Proteome of Saccharomyces cerevisiae P1 colonies grown on glycerol–ethanol agar [1-355 of 2487]

Colonies of the Saccharomyces cerevisiae strain P1 were grown for four days on agar containing yeast extract, glycerol and ethanol, and whole-colony biomass was analysed. These carbon sources cannot be fermented, so colonies at this stage rely on respiration and gluconeogenesis and contain cells in various stages of nutrient limitation.

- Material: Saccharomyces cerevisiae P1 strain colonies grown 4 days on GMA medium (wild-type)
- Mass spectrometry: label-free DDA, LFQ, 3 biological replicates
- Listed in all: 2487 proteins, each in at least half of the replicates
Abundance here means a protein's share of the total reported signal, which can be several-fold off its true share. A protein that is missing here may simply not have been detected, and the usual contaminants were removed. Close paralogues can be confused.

- HSP26 (Heat shock protein 26) [P15992] [3.4%]
- SSA1 (Heat shock protein SSA1) [P10591] [3.3%]
- HSP12 (12 kDa heat shock protein) [P22943] [3.1%]
- TDH3 (Glyceraldehyde-3-phosphate dehydrogenase 3) [P00359] [2.7%]
- PGK1 (Phosphoglycerate kinase) [P00560] [2.3%]
- TEF1 (Elongation factor 1-alpha) [P02994] [2%]
- ENO2 (Enolase 2) [P00925] [1.9%]
- PDC1 (Pyruvate decarboxylase isozyme 1) [P06169] [1.7%]
- FBA1 (Fructose-bisphosphate aldolase) [P14540] [1.3%]
- ADH1 (Alcohol dehydrogenase 1) [P00330] [1.1%]
- CDC19 (Pyruvate kinase 1) [P00549] [0.97%]
- SOD1 (Superoxide dismutase [Cu-Zn]) [P00445] [0.96%]
- ATP2 (ATP synthase subunit beta, mitochondrial) [P00830] [0.93%]
- PBI2 (Protease B inhibitor 2) [P0CT04] [0.92%]
- COX4 (Cytochrome c oxidase subunit 4, mitochondrial) [P04037] [0.91%]
- RPP2B (Large ribosomal subunit protein P2B) [P02400] [0.88%]
- MDH1 (Malate dehydrogenase, mitochondrial) [P17505] [0.79%]
- RPP2A (Large ribosomal subunit protein P2A) [P05319] [0.73%]
- ACO1 (Aconitate hydratase, mitochondrial) [P19414] [0.72%]
- POR1 (Non-selective voltage-gated ion channel 1) [P04840] [0.7%]
- ATP14 (ATP synthase subunit H, mitochondrial) [Q12349] [0.69%]
- FPR1 (FK506-binding protein 1) [P20081] [0.68%]
- ATP1 (ATP synthase subunit alpha, mitochondrial) [P07251] [0.67%]
- TDH1 (Glyceraldehyde-3-phosphate dehydrogenase 1) [P00360] [0.67%]
- EFT1 (Elongation factor 2) [P32324] [0.66%]
- ENO1 (Enolase 1) [P00924] [0.66%]
- TRX2 (Thioredoxin-2) [P22803] [0.64%]
- COX6 (Cytochrome c oxidase subunit 6, mitochondrial) [P00427] [0.61%]
- SSB2 (Ribosome-associated molecular chaperone SSB2) [P40150] [0.59%]
- AHP1 (Peroxiredoxin AHP1) [P38013] [0.58%]
- GPM1 (Phosphoglycerate mutase 1) [P00950] [0.57%]
- ACT1 (Actin) [P60010] [0.55%]
- ZEO1 (Protein ZEO1) [Q08245] [0.55%]
- ALD4 (Potassium-activated aldehyde dehydrogenase, mitochondrial) [P46367] [0.54%]
- CPR1 (Peptidyl-prolyl cis-trans isomerase) [P14832] [0.52%]
- RPS21B (Small ribosomal subunit protein eS21B) [Q3E754] [0.52%]
- HXK1 (Hexokinase-1) [P04806] [0.51%]
- TRX1 (Thioredoxin-1) [P22217] [0.51%]
- TPI1 (Triosephosphate isomerase) [P00942] [0.5%]
- HSC82 (ATP-dependent molecular chaperone HSC82) [P15108] [0.49%]
- HSP60 (Heat shock protein 60, mitochondrial) [P19882] [0.49%]
- ACH1 (Acetyl-CoA hydrolase) [P32316] [0.48%]
- YNR034W-A (Uncharacterized protein YNR034W-A) [Q3E841] [0.47%]
- CIT1 (Citrate synthase, mitochondrial) [P00890] [0.47%]
- ATP16 (ATP synthase subunit delta, mitochondrial) [Q12165] [0.45%]
- RPP1A (Large ribosomal subunit protein P1A) [P05318] [0.45%]
- PCK1 (Phosphoenolpyruvate carboxykinase (ATP)) [P10963] [0.42%]
- PMA1 (Plasma membrane ATPase 1) [P05030] [0.41%]
- SSC1 (Import motor subunit, mitochondrial) [P0CS90] [0.4%]
- ACB1 (Acyl-CoA-binding protein) [P31787] [0.4%]
- FAS1 (Fatty acid synthase subunit beta) [P07149] [0.37%]
- RDL1 (Thiosulfate:glutathione sulfurtransferase) [Q12305] [0.36%]
- TSA1 (Peroxiredoxin TSA1) [P34760] [0.36%]
- HSP104 (Heat shock protein 104) [P31539] [0.36%]
- FAS2 (Fatty acid synthase subunit alpha) [P19097] [0.36%]
- ICL1 (Isocitrate lyase) [P28240] [0.35%]
- HXK2 (Hexokinase-2) [P04807] [0.33%]
- PGI1 (Glucose-6-phosphate isomerase) [P12709] [0.33%]
- KGD1 (2-oxoglutarate dehydrogenase, mitochondrial) [P20967] [0.32%]
- BMH1 (Protein BMH1) [P29311] [0.32%]
- BGL2 (Glucan 1,3-beta-glucosidase) [P15703] [0.31%]
- YGP1 (Protein YGP1) [P38616] [0.31%]
- QCR2 (Cytochrome b-c1 complex subunit 2, mitochondrial) [P07257] [0.31%]
- EFB1 (Elongation factor 1-beta) [P32471] [0.3%]
- RPS0B/RPS0A (Small ribosomal subunit protein uS2B) [P46654] [0.3%]
- RPS31/RPL40B/RPL40A (Ubiquitin-ribosomal protein eS31 fusion protein) [P05759] [0.3%]
- MET6 (5-methyltetrahydropteroyltriglutamate--homocysteine methyltransferase) [P05694] [0.3%]
- CMD1 (Calmodulin) [P06787] [0.3%]
- TIF1 (ATP-dependent RNA helicase eIF4A) [P10081] [0.3%]
- GLK1 (Glucokinase-1) [P17709] [0.29%]
- SSE1 (Heat shock protein homolog SSE1) [P32589] [0.29%]
- COR1 (Cytochrome b-c1 complex subunit 1, mitochondrial) [P07256] [0.29%]
- RPP1B (Large ribosomal subunit protein P1B) [P10622] [0.28%]
- PET9 (ADP,ATP carrier protein 2) [P18239] [0.28%]
- ADK1 (Adenylate kinase) [P07170] [0.27%]
- LSP1 (Sphingolipid long chain base-responsive protein LSP1) [Q12230] [0.27%]
- ALD6 (Magnesium-activated aldehyde dehydrogenase, cytosolic) [P54115] [0.26%]
- THI4 (Thiamine thiazole synthase) [P32318] [0.26%]
- YHB1 (Flavohemoprotein) [P39676] [0.25%]
- OM45 (Mitochondrial outer membrane protein OM45) [P16547] [0.25%]
- COX12 (Cytochrome c oxidase subunit 12, mitochondrial) [Q01519] [0.24%]
- MLS1 (Malate synthase 1) [P30952] [0.24%]
- MCR1 (NADH-cytochrome b5 reductase 2) [P36060] [0.24%]
- PGM2 (Phosphoglucomutase 2) [P37012] [0.23%]
- HYP2 (Eukaryotic translation initiation factor 5A-1) [P23301] [0.23%]
- RPL4B (Large ribosomal subunit protein uL4B) [P49626] [0.23%]
- RPP0 (Large ribosomal subunit protein uL10) [P05317] [0.22%]
- YEF3 (Elongation factor 3A) [P16521] [0.22%]
- ACC1 (Acetyl-CoA carboxylase) [Q00955] [0.22%]
- ATP7 (ATP synthase subunit d, mitochondrial) [P30902] [0.22%]
- TPM1 (Tropomyosin-1) [P17536] [0.22%]
- PEP4 (Saccharopepsin) [P07267] [0.22%]
- RPS17B/RPS17A (Small ribosomal subunit protein eS17B) [P14127] [0.22%]
- INO1 (Inositol-3-phosphate synthase) [P11986] [0.21%]
- VMA1 (V-type proton ATPase catalytic subunit A) [P17255] [0.21%]
- QCR6 (Cytochrome b-c1 complex subunit 6, mitochondrial) [P00127] [0.2%]
- FUM1 (Fumarate hydratase, mitochondrial) [P08417] [0.2%]
- ILV5 (Ketol-acid reductoisomerase, mitochondrial) [P06168] [0.19%]
- SDH1 (Succinate dehydrogenase [ubiquinone] flavoprotein subunit, mitochondrial) [Q00711] [0.19%]
- MSC1 (Meiotic sister chromatid recombination protein 1) [Q03104] [0.19%]
- TDH2 (Glyceraldehyde-3-phosphate dehydrogenase 2) [P00358] [0.19%]
- SBP1 (Single-stranded nucleic acid-binding protein) [P10080] [0.19%]
- PDI1 (Protein disulfide-isomerase) [P17967] [0.18%]
- HMF1 (Protein HMF1) [P40037] [0.18%]
- MMF1 (Protein MMF1, mitochondrial) [P40185] [0.18%]
- STI1 (Heat shock protein STI1) [P15705] [0.18%]
- IDH1 (Isocitrate dehydrogenase [NAD] subunit 1, mitochondrial) [P28834] [0.18%]
- GCV3 (Glycine cleavage system H protein, mitochondrial) [P39726] [0.18%]
- MLC1 (Myosin light chain 1) [P53141] [0.18%]
- PIL1 (Sphingolipid long chain base-responsive protein PIL1) [P53252] [0.17%]
- HSP10 (10 kDa heat shock protein, mitochondrial) [P38910] [0.17%]
- RPS1B (Small ribosomal subunit protein eS1B) [P23248] [0.17%]
- EGD2 (Nascent polypeptide-associated complex subunit alpha) [P38879] [0.17%]
- SMT3 (Ubiquitin-like protein SMT3) [Q12306] [0.17%]
- RTN1 (Reticulon-like protein 1) [Q04947] [0.17%]
- PSA1 (Mannose-1-phosphate guanyltransferase) [P41940] [0.17%]
- HBT1 (Protein HBT1) [Q07653] [0.17%]
- RPL12B/RPL12A (Large ribosomal subunit protein uL11B) [P0CX54] [0.17%]
- RPL5 (Large ribosomal subunit protein uL18) [P26321] [0.17%]
- RPS3 (Small ribosomal subunit protein uS3) [P05750] [0.16%]
- PST2 (Protoplast secreted protein 2) [Q12335] [0.16%]
- STM1 (Suppressor protein STM1) [P39015] [0.16%]
- HTA2/HTA1 (Histone H2A.2) [P04912] [0.16%]
- GRX1 (Glutaredoxin-1) [P25373] [0.16%]
- TMA17 (Translation machinery-associated protein 17) [Q12513] [0.16%]
- MIR1 (Mitochondrial phosphate carrier protein) [P23641] [0.16%]
- ATP3 (ATP synthase subunit gamma, mitochondrial) [P38077] [0.16%]
- LPD1 (Dihydrolipoyl dehydrogenase, mitochondrial) [P09624] [0.16%]
- QCR7 (Cytochrome b-c1 complex subunit 7, mitochondrial) [P00128] [0.16%]
- ASC1 (Small ribosomal subunit protein RACK1) [P38011] [0.15%]
- YNK1 (Nucleoside diphosphate kinase) [P36010] [0.15%]
- RPS5 (Small ribosomal subunit protein uS7) [P26783] [0.15%]
- TMA19 (Translationally-controlled tumor protein homolog) [P35691] [0.15%]
- CDC48 (Cell division control protein 48) [P25694] [0.15%]
- ATP5 (ATP synthase subunit 5, mitochondrial) [P09457] [0.15%]
- RPS19B/RPS19A (Small ribosomal subunit protein eS19B) [P07281] [0.15%]
- IDH2 (Isocitrate dehydrogenase [NAD] subunit 2, mitochondrial) [P28241] [0.15%]
- KGD2 (Dihydrolipoyllysine-residue succinyltransferase component of 2-oxoglutarate dehydrogenase complex, mitochondrial) [P19262] [0.15%]
- PFY1 (Profilin) [P07274] [0.15%]
- YNL134C (Uncharacterized protein YNL134C) [P53912] [0.14%]
- STF2 (ATPase-stabilizing factor 15 kDa protein) [P16965] [0.14%]
- MRP8 (Uncharacterized protein MRP8) [P35719] [0.14%]
- SIP18 (Protein SIP18) [P50263] [0.14%]
- YBR085C-A (Uncharacterized protein YBR085C-A) [O43137] [0.14%]
- TY1B-PR2/TY1B-DR5/TY1B-DR1/… (Transposon Ty1-PR2 Gag-Pol polyprotein) [P0C2J0] [0.14%]
- SHM2 (Serine hydroxymethyltransferase, cytosolic) [P37291] [0.14%]
- SAH1 (Adenosylhomocysteinase) [P39954] [0.14%]
- SGT2 (Small glutamine-rich tetratricopeptide repeat-containing protein 2) [Q12118] [0.14%]
- RPS18B/RPS18A (Small ribosomal subunit protein uS13B) [P0CX56] [0.14%]
- VMA2 (V-type proton ATPase subunit B) [P16140] [0.13%]
- COF1 (Cofilin) [Q03048] [0.13%]
- PRX1 (Peroxiredoxin PRX1, mitochondrial) [P34227] [0.13%]
- WTM1 (Transcriptional modulator WTM1) [Q12363] [0.13%]
- PFK1 (ATP-dependent 6-phosphofructokinase subunit alpha) [P16861] [0.13%]
- SCW4 (Probable family 17 glucosidase SCW4) [P53334] [0.13%]
- PYC1 (Pyruvate carboxylase 1) [P11154] [0.13%]
- PAB1 (Polyadenylate-binding protein, cytoplasmic and nuclear) [P04147] [0.12%]
- RPL3 (Large ribosomal subunit protein uL3) [P14126] [0.12%]
- SOD2 (Superoxide dismutase [Mn], mitochondrial) [P00447] [0.12%]
- RPL8B (Large ribosomal subunit protein eL8B) [P29453] [0.12%]
- IPP1 (Inorganic pyrophosphatase) [P00817] [0.12%]
- GPH1 (Glycogen phosphorylase) [P06738] [0.12%]
- RPS4B/RPS4A (Small ribosomal subunit protein eS4B) [P0CX36] [0.12%]
- ADO1 (Adenosine kinase) [P47143] [0.12%]
- RPL7B/RPL7A (Large ribosomal subunit protein uL30B) [Q12213] [0.12%]
- VMA4 (V-type proton ATPase subunit E) [P22203] [0.12%]
- ABP1 (Actin-binding protein) [P15891] [0.12%]
- IDP2 (Isocitrate dehydrogenase [NADP] cytoplasmic) [P41939] [0.11%]
- NTF2 (Nuclear transport factor 2) [P33331] [0.11%]
- ALD3 (Aldehyde dehydrogenase [NAD(P)+] 2) [P54114] [0.11%]
- HTB2/HTB1 (Histone H2B.2) [P02294] [0.11%]
- INH1 (F(1)-ATPase inhibitor IF(1), mitochondrial) [P01097] [0.11%]
- TKL1 (Transketolase 1) [P23254] [0.11%]
- ATP4 (ATP synthase subunit 4, mitochondrial) [P05626] [0.11%]
- SDH2 (Succinate dehydrogenase [ubiquinone] iron-sulfur subunit, mitochondrial) [P21801] [0.11%]
- GRX2 (Glutaredoxin-2) [P17695] [0.11%]
- ADH2 (Alcohol dehydrogenase 2) [P00331] [0.11%]
- GRX5 (Monothiol glutaredoxin-5, mitochondrial) [Q02784] [0.11%]
- SSA2 (Heat shock protein SSA2) [P10592] [0.11%]
- RPL2B/RPL2A (Large ribosomal subunit protein uL2B) [P0CX46] [0.11%]
- RPL13A/RPL13B (Large ribosomal subunit protein eL13A) [Q12690] [0.11%]
- SSZ1 (Ribosome-associated complex subunit SSZ1) [P38788] [0.11%]
- TAL1 (Transaldolase) [P15019] [0.1%]
- TMA10 (Translation machinery-associated protein 10) [Q06177] [0.1%]
- SES1 (Serine--tRNA ligase, cytoplasmic) [P07284] [0.1%]
- EGD1 (Nascent polypeptide-associated complex subunit beta-1) [Q02642] [0.1%]
- RPL35B/RPL35A (Large ribosomal subunit protein uL29B) [P0CX85] [0.1%]
- TPM2 (Tropomyosin-2) [P40414] [0.1%]
- GRS1 (Glycine--tRNA ligase 1, mitochondrial) [P38088] [0.1%]
- RPL23B/RPL23A (Large ribosomal subunit protein uL14B) [P0CX42] [0.099%]
- GDH1 (NADP-specific glutamate dehydrogenase 1) [P07262] [0.099%]
- RPS27B/RPS27A (Small ribosomal subunit protein eS27B) [P38711] [0.098%]
- FMP16 (Protein FMP16, mitochondrial) [Q12497] [0.098%]
- DUG1 (Cys-Gly metallodipeptidase DUG1) [P43616] [0.096%]
- CCP1 (Cytochrome c peroxidase, mitochondrial) [P00431] [0.096%]
- RPS12 (Small ribosomal subunit protein eS12) [P48589] [0.096%]
- NDI1 (Rotenone-insensitive NADH-ubiquinone oxidoreductase, mitochondrial) [P32340] [0.096%]
- GVP36 (Protein GVP36) [P40531] [0.096%]
- RPL31A (Large ribosomal subunit protein eL31A) [P0C2H8] [0.095%]
- EDE1 (EH domain-containing and endocytosis protein 1) [P34216] [0.095%]
- YGL242C (Ankyrin repeat-containing protein YGL242C) [P53066] [0.092%]
- TPS1 (Alpha,alpha-trehalose-phosphate synthase [UDP-forming] 56 kDa subunit) [Q00764] [0.091%]
- SNZ3 (Probable pyridoxal 5'-phosphate synthase subunit SNZ3) [P43545] [0.091%]
- SIS1 (Protein SIS1) [P25294] [0.091%]
- HXT6 (High-affinity hexose transporter HXT6) [P39003] [0.091%]
- SAR1 (Small COPII coat GTPase SAR1) [P20606] [0.09%]
- PNC1 (Nicotinamidase) [P53184] [0.089%]
- CDC60 (Leucine--tRNA ligase, cytoplasmic) [P26637] [0.088%]
- AGX1 (Alanine--glyoxylate aminotransferase 1) [P43567] [0.087%]
- FBP1 (Fructose-1,6-bisphosphatase) [P09201] [0.087%]
- GDH2 (NAD-specific glutamate dehydrogenase) [P33327] [0.086%]
- GUT2 (Glycerol-3-phosphate dehydrogenase, mitochondrial) [P32191] [0.086%]
- RIP1 (Cytochrome b-c1 complex subunit Rieske, mitochondrial) [P08067] [0.086%]
- YDL124W (NADPH-dependent alpha-keto amide reductase) [Q07551] [0.085%]
- CPR3 (Peptidyl-prolyl cis-trans isomerase C, mitochondrial) [P25719] [0.085%]
- ADE17 (Bifunctional purine biosynthesis protein ADE17) [P38009] [0.084%]
- RPL19B/RPL19A (Large ribosomal subunit protein eL19) [P0CX83] [0.084%]
- DED81 (Asparagine--tRNA ligase, cytoplasmic) [P38707] [0.083%]
- ECM33 (Cell wall protein ECM33) [P38248] [0.083%]
- RPL10 (Large ribosomal subunit protein uL16) [P41805] [0.082%]
- DPS1 (Aspartate--tRNA ligase, cytoplasmic) [P04802] [0.082%]
- THR4 (Threonine synthase) [P16120] [0.081%]
- RPS20 (Small ribosomal subunit protein uS10) [P38701] [0.081%]
- TIM11 (ATP synthase subunit e, mitochondrial) [P81449] [0.081%]
- OLA1 (Obg-like ATPase 1) [P38219] [0.081%]
- GRE1 (Protein GRE1) [Q08969] [0.08%]
- LSC1 (Succinate--CoA ligase [ADP-forming] subunit alpha, mitochondrial) [P53598] [0.08%]
- GAS1 (1,3-beta-glucanosyltransferase GAS1) [P22146] [0.079%]
- RNR4 (Ribonucleoside-diphosphate reductase small chain 2) [P49723] [0.079%]
- RPS10A/RPS10B (Small ribosomal subunit protein eS10A) [Q08745] [0.079%]
- RPL17A (Large ribosomal subunit protein uL22A) [P05740] [0.078%]
- THI20 (Hydroxymethylpyrimidine/phosphomethylpyrimidine kinase THI20) [Q08224] [0.078%]
- MDH2 (Malate dehydrogenase, cytoplasmic) [P22133] [0.078%]
- ARA1 (D-arabinose dehydrogenase [NAD(P)+] heavy chain) [P38115] [0.077%]
- LAT1 (Dihydrolipoyllysine-residue acetyltransferase component of pyruvate dehydrogenase complex, mitochondrial) [P12695] [0.077%]
- RPL27B/RPL27A (Large ribosomal subunit protein eL27B) [P0C2H7] [0.076%]
- KAR2 (Endoplasmic reticulum chaperone BiP) [P16474] [0.076%]
- EIS1 (Eisosome protein 1) [Q05050] [0.076%]
- VAS1 (Valine--tRNA ligase, mitochondrial) [P07806] [0.075%]
- GND1 (6-phosphogluconate dehydrogenase, decarboxylating 1) [P38720] [0.074%]
- CYS4 (Cystathionine beta-synthase) [P32582] [0.074%]
- RPS8B/RPS8A (Small ribosomal subunit protein eS8B) [P0CX40] [0.074%]
- ERG20 (Farnesyl pyrophosphate synthase) [P08524] [0.074%]
- RPS14A/RPS14B (Small ribosomal subunit protein uS11A) [P06367] [0.074%]
- RPS7A (Small ribosomal subunit protein eS7A) [P26786] [0.073%]
- RGI1 (Respiratory growth induced protein 1) [P40043] [0.073%]
- RPL25 (Large ribosomal subunit protein uL23) [P04456] [0.072%]
- RPS13 (Small ribosomal subunit protein uS15) [P05756] [0.072%]
- HOM2 (Aspartate-semialdehyde dehydrogenase) [P13663] [0.072%]
- RPS2 (Small ribosomal subunit protein uS5) [P25443] [0.072%]
- ACS1 (Acetyl-coenzyme A synthetase 1) [Q01574] [0.071%]
- TUF1 (Elongation factor Tu, mitochondrial) [P02992] [0.071%]
- SAC6 (Fimbrin) [P32599] [0.071%]
- ALA1 (Alanine--tRNA ligase, mitochondrial) [P40825] [0.071%]
- YNL208W (Uncharacterized protein YNL208W) [P40159] [0.071%]
- RPS15 (Small ribosomal subunit protein uS19) [Q01855] [0.071%]
- ARO4 (Phospho-2-dehydro-3-deoxyheptonate aldolase, tyrosine-inhibited) [P32449] [0.07%]
- PFK2 (ATP-dependent 6-phosphofructokinase subunit beta) [P16862] [0.07%]
- CHC1 (Clathrin heavy chain) [P22137] [0.07%]
- APE3 (Aminopeptidase Y) [P37302] [0.069%]
- CLC1 (Clathrin light chain) [P17891] [0.069%]
- RNR2 (Ribonucleoside-diphosphate reductase small chain 1) [P09938] [0.069%]
- LSC2 (Succinate--CoA ligase [ADP-forming] subunit beta, mitochondrial) [P53312] [0.069%]
- RPS28A/RPS28B (Small ribosomal subunit protein eS28A) [Q3E7X9] [0.068%]
- RPL1B/RPL1A (Large ribosomal subunit protein uL1B) [P0CX44] [0.067%]
- ARO1 (Pentafunctional AROM polypeptide) [P08566] [0.067%]
- RTN2 (Reticulon-like protein 2) [Q12443] [0.067%]
- BIO4 (Dethiobiotin synthetase) [P53630] [0.067%]
- TSL1 (Trehalose synthase complex regulatory subunit TSL1) [P38427] [0.067%]
- RPS24B/RPS24A (Small ribosomal subunit protein eS24B) [P0CX32] [0.067%]
- CTT1 (Catalase T) [P06115] [0.066%]
- RPL36B/RPL36A (Large ribosomal subunit protein eL36B) [O14455] [0.066%]
- DAK1 (Dihydroxyacetone kinase 1) [P54838] [0.066%]
- TKL2 (Transketolase 2) [P33315] [0.066%]
- RPL28 (Large ribosomal subunit protein uL15) [P02406] [0.066%]
- RPS7B (Small ribosomal subunit protein eS7B) [P48164] [0.066%]
- URA2 (Multifunctional protein URA2) [P07259] [0.065%]
- RPL20B/RPL20A (Large ribosomal subunit protein eL20B) [P0CX24] [0.065%]
- HOM6 (Homoserine dehydrogenase) [P31116] [0.065%]
- BBC1 (Myosin tail region-interacting protein MTI1) [P47068] [0.064%]
- HSP30 (30 kDa heat shock protein) [P25619] [0.064%]
- SAM2 (S-adenosylmethionine synthase 2) [P19358] [0.064%]
- UGA1 (4-aminobutyrate aminotransferase) [P17649] [0.063%]
- MBF1 (Multiprotein-bridging factor 1) [O14467] [0.063%]
- TEF4 (Elongation factor 1-gamma 2) [P36008] [0.063%]
- GPD1 (Glycerol-3-phosphate dehydrogenase [NAD(+)] 1) [Q00055] [0.063%]
- MAM33 (Mitochondrial acidic protein MAM33) [P40513] [0.062%]
- BFR1 (Nuclear segregation protein BFR1) [P38934] [0.062%]
- MET17 (Homocysteine/cysteine synthase) [P06106] [0.062%]
- IMD3 (Inosine-5'-monophosphate dehydrogenase 3) [P50095] [0.061%]
- RPL15A (Large ribosomal subunit protein eL15A) [P05748] [0.061%]
- TFS1 (Carboxypeptidase Y inhibitor) [P14306] [0.061%]
- ATP15 (ATP synthase subunit epsilon, mitochondrial) [P21306] [0.061%]
- SSA4 (Heat shock protein SSA4) [P22202] [0.06%]
- RPS22B/RPS22A (Small ribosomal subunit protein uS8B) [Q3E7Y3] [0.06%]
- PET10 (Protein PET10) [P36139] [0.06%]
- UBA1 (Ubiquitin-activating enzyme E1 1) [P22515] [0.06%]
- RPS9B (Small ribosomal subunit protein uS4B) [P05755] [0.059%]
- YDJ1 (Mitochondrial protein import protein MAS5) [P25491] [0.059%]
- TRP5 (Tryptophan synthase) [P00931] [0.059%]
- AAT2 (Aspartate aminotransferase, cytoplasmic) [P23542] [0.059%]
- RPS6B/RPS6A (Small ribosomal subunit protein eS6B) [P0CX38] [0.058%]
- KRS1 (Lysine--tRNA ligase, cytoplasmic) [P15180] [0.057%]
- RBL2 (Tubulin-specific chaperone A) [P48606] [0.057%]
- SEC53 (Phosphomannomutase) [P07283] [0.057%]
- RPL21A (Large ribosomal subunit protein eL21A) [Q02753] [0.056%]
- IDP1 (Isocitrate dehydrogenase [NADP], mitochondrial) [P21954] [0.055%]
- GUS1 (Glutamate--tRNA ligase, cytoplasmic) [P46655] [0.055%]
- ARO8 (Aromatic/aminoadipate aminotransferase 1) [P53090] [0.055%]
- HSP78 (Heat shock protein 78, mitochondrial) [P33416] [0.055%]
- SEC31 (Protein transport protein SEC31) [P38968] [0.055%]
- RPL14B (Large ribosomal subunit protein eL14B) [P38754] [0.055%]
- YHR138C (Uncharacterized protein YHR138C) [P38841] [0.054%]
- GLC8 (Protein GLC8) [P41818] [0.054%]
- RPL9A (Large ribosomal subunit protein uL6A) [P05738] [0.054%]
- YLR179C (Uncharacterized protein YLR179C) [Q06252] [0.053%]
- KAP123 (Importin subunit beta-4) [P40069] [0.053%]
- YGR130C (Uncharacterized protein YGR130C) [P53278] [0.053%]
- ACP1 (Acyl carrier protein, mitochondrial) [P32463] [0.053%]
- NAP1 (Nucleosome assembly protein) [P25293] [0.053%]
- BIO2 (Biotin synthase, mitochondrial) [P32451] [0.052%]
- DED1 (ATP-dependent RNA helicase DED1) [P06634] [0.052%]
- ADE3 (C-1-tetrahydrofolate synthase, cytoplasmic) [P07245] [0.052%]
- TIF3 (Eukaryotic translation initiation factor 4B) [P34167] [0.052%]
- YPL225W (Protein PBDC1 homolog) [Q08971] [0.052%]
- ARC1 (tRNA-aminoacylation cofactor ARC1) [P46672] [0.052%]
- YAR1 (Ankyrin repeat-containing protein YAR1) [P46683] [0.051%]
- ERG10 (Acetyl-CoA acetyltransferase) [P41338] [0.051%]
- AIM41 (Altered inheritance of mitochondria protein 41, mitochondrial) [Q12032] [0.051%]
- ARG1 (Argininosuccinate synthase) [P22768] [0.051%]
- MIS1 (C-1-tetrahydrofolate synthase, mitochondrial) [P09440] [0.051%]
- ACS2 (Acetyl-coenzyme A synthetase 2) [P52910] [0.051%]
- PDA1 (Pyruvate dehydrogenase E1 component subunit alpha, mitochondrial) [P16387] [0.051%]
- ILS1 (Isoleucine--tRNA ligase, cytoplasmic) [P09436] [0.051%]
- YKE2 (Prefoldin subunit 6) [P52553] [0.051%]
- VPS1 (Vacuolar protein sorting-associated protein 1) [P21576] [0.05%]
- CUB1 (Cu(2+) suppressing and bleomycin sensitive protein 1) [Q08977] [0.05%]
- HSP31 (Glutathione-independent glyoxalase HSP31) [Q04432] [0.05%]
- LEU4 (2-isopropylmalate synthase) [P06208] [0.05%]
- ABF2 (ARS-binding factor 2, mitochondrial) [Q02486] [0.049%]
- LYS21 (Homocitrate synthase, mitochondrial) [Q12122] [0.048%]
- CLU1 (Clustered mitochondria protein 1) [Q03690] [0.048%]
- RPL6B (Large ribosomal subunit protein eL6B) [P05739] [0.048%]
- UGP1 (UTP--glucose-1-phosphate uridylyltransferase) [P32861] [0.048%]
- RPS11B/RPS11A (Small ribosomal subunit protein uS17B) [P0CX48] [0.048%]
- FRS2 (Phenylalanine--tRNA ligase alpha subunit) [P15625] [0.047%]
- SSA3 (Heat shock protein SSA3) [P09435] [0.047%]
- RPS26B/RPS26A (Small ribosomal subunit protein eS26B) [P39939] [0.047%]
- YMR31 (Alpha-ketoglutarate dehydrogenase subunit 4, mitochondrial) [P19955] [0.047%]
- GRE3 (NADPH-dependent aldose reductase GRE3) [P38715] [0.047%]
- GSP1 (GTP-binding nuclear protein GSP1/CNR1) [P32835] [0.046%]
- RPC19 (DNA-directed RNA polymerases I and III subunit RPAC2) [P28000] [0.046%]
- TUB2 (Tubulin beta chain) [P02557] [0.046%]
- ARF1 (ADP-ribosylation factor 1) [P11076] [0.046%]
- RPL18B/RPL18A (Large ribosomal subunit protein eL18B) [P0CX50] [0.046%]

Besides glycolytic enzymes and elongation factors, the most abundant proteins include the stress-induced proteins HSP26, HSP12 and SSA1. Many mitochondrial respiratory proteins also rank high, including ATP synthase subunits, COX4 and MDH1. The gluconeogenic enzyme PCK1 and the acetate-metabolising ACH1 are also high, which fits growth on non-fermentable carbon.